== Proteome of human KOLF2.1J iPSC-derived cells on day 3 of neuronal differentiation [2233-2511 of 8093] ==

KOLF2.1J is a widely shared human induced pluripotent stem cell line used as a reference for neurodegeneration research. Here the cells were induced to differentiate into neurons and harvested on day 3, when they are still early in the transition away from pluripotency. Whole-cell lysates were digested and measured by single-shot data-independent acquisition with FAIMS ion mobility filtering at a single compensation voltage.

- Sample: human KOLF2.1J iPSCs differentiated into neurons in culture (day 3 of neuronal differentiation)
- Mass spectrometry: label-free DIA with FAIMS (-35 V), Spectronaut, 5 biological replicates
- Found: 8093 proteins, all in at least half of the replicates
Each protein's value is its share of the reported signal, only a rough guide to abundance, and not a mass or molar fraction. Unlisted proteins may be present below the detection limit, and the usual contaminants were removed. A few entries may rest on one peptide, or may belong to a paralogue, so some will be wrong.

- OSBPL5 (Oxysterol-binding protein-related protein 5) [65 ppm]
- VPS26B (Vacuolar protein sorting-associated protein 26B) [65 ppm]
- FDX2 (Ferredoxin-2, mitochondrial) [65 ppm]
- TTN (Titin) [65 ppm]
- NSMCE4A (Non-structural maintenance of chromosomes element 4 homolog A) [65 ppm]
- ABLIM2 (Actin-binding LIM protein 2) [65 ppm]
- IWS1 (Protein IWS1 homolog) [65 ppm]
- MYD88 (Myeloid differentiation primary response protein MyD88) [65 ppm]
- TJAP1 (Tight junction-associated protein 1) [65 ppm]
- BAZ1A (Bromodomain adjacent to zinc finger domain protein 1A) [65 ppm]
- BOLA2 (BolA-like protein 2) [64 ppm]
- SCAF11 (Protein SCAF11) [64 ppm]
- PPP3CB (Serine/threonine-protein phosphatase 2B catalytic subunit beta isoform) [64 ppm]
- CD2AP (CD2-associated protein) [64 ppm]
- MAK16 (Protein MAK16 homolog) [64 ppm]
- ATAD1 (Outer mitochondrial transmembrane helix translocase) [64 ppm]
- VPS33A (Vacuolar protein sorting-associated protein 33A) [64 ppm]
- CTDP1 (RNA polymerase II subunit A C-terminal domain phosphatase) [64 ppm]
- ACTR5 (Actin-related protein 5) [64 ppm]
- PRRC2B (Protein PRRC2B) [64 ppm]
- SIRT1 (NAD-dependent protein deacetylase sirtuin-1) [64 ppm]
- KIF1A (Kinesin-like protein KIF1A) [64 ppm]
- FADS1 (Acyl-CoA (8-3)-desaturase) [64 ppm]
- ATM (Serine-protein kinase ATM) [64 ppm]
- DDX10 (Probable ATP-dependent RNA helicase DDX10) [64 ppm]
- CEP85 (Centrosomal protein of 85 kDa) [64 ppm]
- MPG (DNA-3-methyladenine glycosylase) [64 ppm]
- MAIP1 (m-AAA protease-interacting protein 1, mitochondrial) [64 ppm]
- STK3 (Serine/threonine-protein kinase 3) [64 ppm]
- ATG4B (Cysteine protease ATG4B) [64 ppm]
- GNL3L (Guanine nucleotide-binding protein-like 3-like protein) [64 ppm]
- TELO2 (Telomere length regulation protein TEL2 homolog) [64 ppm]
- QSOX2 (Sulfhydryl oxidase 2) [64 ppm]
- ZC3H13 (Zinc finger CCCH domain-containing protein 13) [64 ppm]
- ATRX (Transcriptional regulator ATRX) [64 ppm]
- PES1 (Pescadillo homolog) [64 ppm]
- STAT2 (Signal transducer and activator of transcription 2) [64 ppm]
- BZW2 (eIF5-mimic protein 1) [64 ppm]
- TOLLIP (Toll-interacting protein) [64 ppm]
- ANAPC7 (Anaphase-promoting complex subunit 7) [63 ppm]
- PTPN1 (Tyrosine-protein phosphatase non-receptor type 1) [63 ppm]
- GHITM (Growth hormone-inducible transmembrane protein) [63 ppm]
- INTS2 (Integrator complex subunit 2) [63 ppm]
- PSMG1 (Proteasome assembly chaperone 1) [63 ppm]
- HSPG2 (Basement membrane-specific heparan sulfate proteoglycan core protein) [63 ppm]
- UBAP2 (Ubiquitin-associated protein 2) [63 ppm]
- EXOC7 (Exocyst complex component 7) [63 ppm]
- EXOC6B (Exocyst complex component 6B) [63 ppm]
- PRPF31 (U4/U6 small nuclear ribonucleoprotein Prp31) [63 ppm]
- LARS2 (Leucine--tRNA ligase, mitochondrial) [63 ppm]
- TM9SF4 (Transmembrane 9 superfamily member 4) [63 ppm]
- IMP3 (U3 small nucleolar ribonucleoprotein protein IMP3) [63 ppm]
- WBP11 (WW domain-binding protein 11) [63 ppm]
- IGSF3 (Immunoglobulin superfamily member 3) [63 ppm]
- SACS (Sacsin) [63 ppm]
- ALG1 (Chitobiosyldiphosphodolichol beta-mannosyltransferase) [63 ppm]
- SLC2A3 (Solute carrier family 2, facilitated glucose transporter member 3) [63 ppm]
- ZFYVE1 (Zinc finger FYVE domain-containing protein 1) [63 ppm]
- NFS1 (Cysteine desulfurase) [63 ppm]
- DNMT3B (DNA (cytosine-5)-methyltransferase 3B) [63 ppm]
- URB2 (Unhealthy ribosome biogenesis protein 2 homolog) [63 ppm]
- ACO1 (Cytoplasmic aconitate hydratase) [63 ppm]
- LYAR (Cell growth-regulating nucleolar protein) [63 ppm]
- NIFK (MKI67 FHA domain-interacting nucleolar phosphoprotein) [63 ppm]
- ATP5PD (ATP synthase peripheral stalk subunit d, mitochondrial) [63 ppm]
- COX17 (Cytochrome c oxidase copper chaperone) [62 ppm]
- ARK2N (Protein ARK2N) [62 ppm]
- IPO11 (Importin-11) [62 ppm]
- YTHDC1 (YTH domain-containing family protein) [62 ppm]
- A0A1W2PNV4 (Actin-related protein 2/3 complex subunit 1A) [62 ppm]
- ARID1B (AT-rich interactive domain-containing protein 1B) [62 ppm]
- PDCL3 (Phosducin-like protein 3) [62 ppm]
- BRD1 (Bromodomain-containing protein 1) [62 ppm]
- MTF2 (Metal-response element-binding transcription factor 2) [62 ppm]
- FKBP5 (Peptidyl-prolyl cis-trans isomerase FKBP5) [62 ppm]
- NPM3 (Nucleoplasmin-3) [62 ppm]
- ARFGEF1 (Brefeldin A-inhibited guanine nucleotide-exchange protein 1) [62 ppm]
- PTPRA (Receptor-type tyrosine-protein phosphatase alpha) [62 ppm]
- PTPRF (Receptor-type tyrosine-protein phosphatase F) [62 ppm]
- CHCHD1 (Small ribosomal subunit protein mS37) [62 ppm]
- GOSR1 (Golgi SNAP receptor complex member 1) [62 ppm]
- ATG3 (Ubiquitin-like-conjugating enzyme ATG3) [62 ppm]
- SRM (Spermidine synthase) [62 ppm]
- PTGFRN (Prostaglandin F2 receptor negative regulator) [62 ppm]
- NAV1 (Neuron navigator 1) [62 ppm]
- PPP4R2 (Serine/threonine-protein phosphatase 4 regulatory subunit 2) [62 ppm]
- ASIC1 (Acid-sensing ion channel 1) [62 ppm]
- COQ6 (Ubiquinone biosynthesis monooxygenase COQ6, mitochondrial) [62 ppm]
- NPC1 (NPC intracellular cholesterol transporter 1) [62 ppm]
- CAPRIN1 (Caprin-1) [62 ppm]
- ATL3 (Atlastin-3) [62 ppm]
- DRG2 (Developmentally-regulated GTP-binding protein 2) [62 ppm]
- NDUFAB1 (Acyl carrier protein) [62 ppm]
- MVD (Diphosphomevalonate decarboxylase) [62 ppm]
- PTCD3 (Small ribosomal subunit protein mS39) [62 ppm]
- TOX4 (TOX high mobility group box family member 4) [61 ppm]
- ASPSCR1 (Tether containing UBX domain for GLUT4) [61 ppm]
- RAP1A (Ras-related protein Rap-1A) [61 ppm]
- KATNB1 (Katanin p80 WD40 repeat-containing subunit B1) [61 ppm]
- SVIL (Supervillin) [61 ppm]
- RAD23B (UV excision repair protein RAD23 homolog B) [61 ppm]
- L2HGDH (L-2-hydroxyglutarate dehydrogenase, mitochondrial) [61 ppm]
- RRP8 (Ribosomal RNA-processing protein 8) [61 ppm]
- FMR1 (Fragile X messenger ribonucleoprotein 1) [61 ppm]
- HIC2 (Hypermethylated in cancer 2 protein) [61 ppm]
- RAP1GDS1 (Rap1 GTPase-GDP dissociation stimulator 1) [61 ppm]
- METTL1 (tRNA (guanine-N(7)-)-methyltransferase) [61 ppm]
- MCMBP (Mini-chromosome maintenance complex-binding protein) [61 ppm]
- MESD (LRP chaperone MESD) [61 ppm]
- CCDC22 (Coiled-coil domain-containing protein 22) [61 ppm]
- SEPTIN6 (Septin-6) [61 ppm]
- ANAPC4 (Anaphase-promoting complex subunit 4) [61 ppm]
- VPS25 (Vacuolar protein-sorting-associated protein 25) [61 ppm]
- DPYSL4 (Dihydropyrimidinase-related protein 4) [61 ppm]
- ANTXR2 (Anthrax toxin receptor 2) [61 ppm]
- PIAS2 (E3 SUMO-protein ligase PIAS2) [61 ppm]
- HTT (Huntingtin) [61 ppm]
- NR6A1 (Nuclear receptor subfamily 6 group A member 1) [61 ppm]
- TBP (TATA-box-binding protein) [61 ppm]
- PSMB6 (Proteasome subunit beta type-6) [61 ppm]
- CPSF7 (Cleavage and polyadenylation specificity factor subunit 7) [61 ppm]
- QTRT1 (Queuine tRNA-ribosyltransferase catalytic subunit 1) [61 ppm]
- DIS3L2 (DIS3-like exonuclease 2) [61 ppm]
- PSMD14 (26S proteasome non-ATPase regulatory subunit 14) [61 ppm]
- GPT2 (Alanine aminotransferase 2) [61 ppm]
- STAG1 (Cohesin subunit SA-1) [61 ppm]
- EHMT2 ([histone H3]-lysine(9) N-methyltransferase) [61 ppm]
- BOD1L1 (Biorientation of chromosomes in cell division protein 1-like 1) [61 ppm]
- PAXBP1 (PAX3- and PAX7-binding protein 1) [61 ppm]
- TTYH3 (Protein tweety homolog 3) [60 ppm]
- GDAP1 (Ganglioside-induced differentiation-associated protein 1) [60 ppm]
- CXADR (Coxsackievirus and adenovirus receptor) [60 ppm]
- PDIA5 (Protein disulfide-isomerase A5) [60 ppm]
- INCENP (Inner centromere protein) [60 ppm]
- RSU1 (Ras suppressor protein 1) [60 ppm]
- CD59 (CD59 glycoprotein) [60 ppm]
- COPS4 (COP9 signalosome complex subunit 4) [60 ppm]
- GDAP1L1 (Ganglioside-induced differentiation-associated protein 1-like 1) [60 ppm]
- CDK7 (Cyclin-dependent kinase 7) [60 ppm]
- TBL1X (F-box-like/WD repeat-containing protein TBL1X) [60 ppm]
- METTL3 (N(6)-adenosine-methyltransferase catalytic subunit METTL3) [60 ppm]
- UTP20 (Small subunit processome component 20 homolog) [60 ppm]
- GSTA4 (Glutathione S-transferase A4) [60 ppm]
- USP47 (Ubiquitin carboxyl-terminal hydrolase 47) [60 ppm]
- RNASEH2A (Ribonuclease H2 subunit A) [60 ppm]
- NOP16 (Nucleolar protein 16) [60 ppm]
- GSR (Glutathione reductase, mitochondrial) [60 ppm]
- MTOR (Serine/threonine-protein kinase mTOR) [60 ppm]
- PPP4R1 (Serine/threonine-protein phosphatase 4 regulatory subunit 1) [60 ppm]
- NFKB1 (Nuclear factor NF-kappa-B p105 subunit) [60 ppm]
- TCF12 (Transcription factor 12) [60 ppm]
- UAP1 (UDP-N-acetylhexosamine pyrophosphorylase) [60 ppm]
- CUL2 (Cullin-2) [60 ppm]
- ORC4 (Origin recognition complex subunit 4) [60 ppm]
- EPB41L5 (Band 4.1-like protein 5) [60 ppm]
- PIP4K2A (Phosphatidylinositol 5-phosphate 4-kinase type-2 alpha) [60 ppm]
- OCRL (Inositol polyphosphate 5-phosphatase OCRL) [60 ppm]
- SPAG9 (C-Jun-amino-terminal kinase-interacting protein 4) [60 ppm]
- PABPN1 (Polyadenylate-binding protein 2) [60 ppm]
- SEC11C (Signal peptidase complex catalytic subunit SEC11C) [60 ppm]
- FYTTD1 (UAP56-interacting factor) [60 ppm]
- USP24 (Ubiquitin carboxyl-terminal hydrolase 24) [60 ppm]
- HSPB1 (Heat shock protein beta-1) [60 ppm]
- ZPR1 (Zinc finger protein ZPR1) [60 ppm]
- MPP7 (MAGUK p55 subfamily member 7) [60 ppm]
- RAB6B (Ras-related protein Rab-6B) [59 ppm]
- SRSF7 (Serine/arginine-rich splicing factor 7) [59 ppm]
- TIMM22 (Mitochondrial import inner membrane translocase subunit Tim22) [59 ppm]
- STXBP1 (Syntaxin-binding protein 1) [59 ppm]
- AGL (Glycogen debranching enzyme) [59 ppm]
- VAC14 (Protein VAC14 homolog) [59 ppm]
- SAR1A (Small COPII coat GTPase SAR1A) [59 ppm]
- ECHDC1 (Ethylmalonyl-CoA decarboxylase) [59 ppm]
- GBA1 (Lysosomal acid glucosylceramidase) [59 ppm]
- LRIF1 (Ligand-dependent nuclear receptor-interacting factor 1) [59 ppm]
- RAI14 (Ankycorbin) [59 ppm]
- ERCC6L (DNA excision repair protein ERCC-6-like) [59 ppm]
- SCAMP2 (Secretory carrier-associated membrane protein 2) [59 ppm]
- MAPK10 (Stress-activated protein kinase JNK) [59 ppm]
- SRBD1 (S1 RNA-binding domain-containing protein 1) [59 ppm]
- GRIPAP1 (GRIP1-associated protein 1) [59 ppm]
- WASF2 (Actin-binding protein WASF2) [59 ppm]
- PLOD3 (Multifunctional procollagen lysine hydroxylase and glycosyltransferase LH3) [59 ppm]
- TMEM30A (Cell cycle control protein 50A) [59 ppm]
- HSD17B7 (3-keto-steroid reductase/17-beta-hydroxysteroid dehydrogenase 7) [59 ppm]
- UCHL1 (Ubiquitin carboxyl-terminal hydrolase isozyme L1) [59 ppm]
- SNRNP27 (U4/U6.U5 small nuclear ribonucleoprotein 27 kDa protein) [59 ppm]
- ARMC8 (Armadillo repeat-containing protein 8) [59 ppm]
- NDUFS4 (NADH dehydrogenase [ubiquinone] iron-sulfur protein 4, mitochondrial) [58 ppm]
- SLC7A1 (High affinity cationic amino acid transporter 1) [58 ppm]
- LARP4 (La-related protein 4) [58 ppm]
- CADM1 (Cell adhesion molecule 1) [58 ppm]
- RASSF4 (Ras association domain-containing protein 4) [58 ppm]
- RPLP2 (Large ribosomal subunit protein P2) [58 ppm]
- METTL16 (RNA N(6)-adenosine-methyltransferase METTL16) [58 ppm]
- UBE3A (Ubiquitin-protein ligase E3A) [58 ppm]
- MRPL41 (Large ribosomal subunit protein mL41) [58 ppm]
- DUSP12 (Dual specificity protein phosphatase 12) [58 ppm]
- NFYB (Nuclear transcription factor Y subunit beta) [58 ppm]
- TRPT1 (tRNA 2'-phosphotransferase 1) [58 ppm]
- C8orf33 (UPF0488 protein C8orf33) [58 ppm]
- RUFY1 (RUN and FYVE domain-containing protein 1) [58 ppm]
- PWP1 (Periodic tryptophan protein 1 homolog) [58 ppm]
- NVL (Nuclear valosin-containing protein-like) [58 ppm]
- REPS1 (RalBP1-associated Eps domain-containing protein 1) [58 ppm]
- ALG5 (Dolichyl-phosphate beta-glucosyltransferase) [58 ppm]
- DDX51 (ATP-dependent RNA helicase DDX51) [58 ppm]
- HPF1 (Histone PARylation factor 1) [58 ppm]
- WDHD1 (WD repeat and HMG-box DNA-binding protein 1) [58 ppm]
- EED (Polycomb protein EED) [58 ppm]
- PWWP2A (PWWP domain-containing protein 2A) [58 ppm]
- TOE1 (Target of EGR1 protein 1) [58 ppm]
- PABPC4 (Polyadenylate-binding protein 4) [58 ppm]
- ACTN3 (Alpha-actinin-3) [58 ppm]
- MTR (Methionine synthase) [58 ppm]
- SMAP (Small acidic protein) [58 ppm]
- ARL6IP4 (ADP-ribosylation factor-like protein 6-interacting protein 4) [58 ppm]
- LSM2 (U6 snRNA-associated Sm-like protein LSm2) [58 ppm]
- MOB4 (MOB-like protein phocein) [58 ppm]
- TRMT11 (tRNA (guanine(10)-N(2))-methyltransferase TRMT11) [58 ppm]
- GABPA (GA-binding protein alpha chain) [58 ppm]
- ARFGAP2 (ADP-ribosylation factor GTPase-activating protein 2) [58 ppm]
- KAT7 (Histone acetyltransferase KAT7) [58 ppm]
- MAD1L1 (Mitotic spindle assembly checkpoint protein MAD1) [57 ppm]
- SNIP1 (Smad nuclear-interacting protein 1) [57 ppm]
- MGME1 (Mitochondrial genome maintenance exonuclease 1) [57 ppm]
- DFFA (DNA fragmentation factor subunit alpha) [57 ppm]
- SDF4 (45 kDa calcium-binding protein) [57 ppm]
- OXNAD1 (Oxidoreductase NAD-binding domain-containing protein 1) [57 ppm]
- PAIP1 (Polyadenylate-binding protein-interacting protein 1) [57 ppm]
- ITGA7 (Integrin alpha-7) [57 ppm]
- ZMYM3 (Zinc finger MYM-type protein 3) [57 ppm]
- ACSS2 (Acetyl-coenzyme A synthetase, cytoplasmic) [57 ppm]
- CMSS1 (Protein CMSS1) [57 ppm]
- PLIN3 (Perilipin-3) [57 ppm]
- RBM7 (RNA-binding protein 7) [57 ppm]
- CD46 (Membrane cofactor protein) [57 ppm]
- KMT5C (Histone-lysine N-methyltransferase KMT5C) [57 ppm]
- MAP4K4 (non-specific serine/threonine protein kinase) [57 ppm]
- GPN1 (GPN-loop GTPase 1) [57 ppm]
- SF3A3 (Splicing factor 3A subunit 3) [57 ppm]
- P3H3 (Prolyl 3-hydroxylase 3) [57 ppm]
- GTF3C2 (General transcription factor 3C polypeptide 2) [57 ppm]
- EXOSC3 (Exosome complex component RRP40) [57 ppm]
- ATP2B4 (Plasma membrane calcium-transporting ATPase 4) [57 ppm]
- SIRT6 (NAD-dependent protein deacylase sirtuin-6) [57 ppm]
- GNPNAT1 (Glucosamine 6-phosphate N-acetyltransferase) [57 ppm]
- PWP2 (Periodic tryptophan protein 2 homolog) [57 ppm]
- HM13 (Signal peptide peptidase) [57 ppm]
- APPL1 (DCC-interacting protein 13-alpha) [56 ppm]
- RB1 (Retinoblastoma-associated protein) [56 ppm]
- SLC25A17 (Peroxisomal membrane protein PMP34) [56 ppm]
- CISD1 (CDGSH iron-sulfur domain-containing protein 1) [56 ppm]
- WASHC2A (WASH complex subunit 2A) [56 ppm]
- HERC1 (HECT and RLD domain containing E3 ubiquitin protein ligase family member 1) [56 ppm]
- PNKP (Bifunctional polynucleotide phosphatase/kinase) [56 ppm]
- RUFY3 (Protein RUFY3) [56 ppm]
- TMEM132A (Transmembrane protein 132A) [56 ppm]
- COPZ1 (Coatomer subunit zeta-1) [56 ppm]
- SLIRP (SRA stem-loop-interacting RNA-binding protein, mitochondrial) [56 ppm]
- URB1 (Nucleolar pre-ribosomal-associated protein 1) [56 ppm]
- MTX1 (Metaxin-1) [56 ppm]
- SDHB (Succinate dehydrogenase [ubiquinone] iron-sulfur subunit, mitochondrial) [56 ppm]
- RBBP6 (E3 ubiquitin-protein ligase RBBP6) [56 ppm]
- KIF2A (Kinesin-like protein KIF2A) [56 ppm]
- IVNS1ABP (Influenza virus NS1A-binding protein) [56 ppm]
- UBA5 (Ubiquitin-like modifier-activating enzyme 5) [56 ppm]
- ATPAF1 (ATP synthase mitochondrial F1 complex assembly factor 1) [56 ppm]
- OSGEP (tRNA N6-adenosine threonylcarbamoyltransferase) [56 ppm]
- CHAF1A (Chromatin assembly factor 1 subunit A) [56 ppm]
- MECP2 (Methyl-CpG-binding protein 2) [56 ppm]
- DDX3Y (ATP-dependent RNA helicase DDX3Y) [56 ppm]
- LMNA (Prelamin-A/C) [56 ppm]
- ELAC2 (Zinc phosphodiesterase ELAC protein 2) [56 ppm]
- DYNC1I1 (Cytoplasmic dynein 1 intermediate chain 1) [56 ppm]
- TIMM23/TIMM23B (Mitochondrial import inner membrane translocase subunit Tim23) [56 ppm]
- CYB5R1 (NADH-cytochrome b5 reductase 1) [56 ppm]
- VPS51 (Vacuolar protein sorting-associated protein 51 homolog) [56 ppm]
- GPS1 (COP9 signalosome complex subunit 1) [56 ppm]